Oncorhynchus mykiss hbb1 – Hemoglobin subunit beta-1

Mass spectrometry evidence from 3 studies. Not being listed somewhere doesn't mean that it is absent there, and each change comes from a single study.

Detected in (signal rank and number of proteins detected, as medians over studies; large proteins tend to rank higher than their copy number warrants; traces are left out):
  posterior intestinal mucosa (Oncorhynchus mykiss with Yersinia ruckeri) | no. 96 of 1700 (1 study)
  blood plasma | no. 79 of 310 (1 study)
  brain | no. 670 of 1400 (1 study)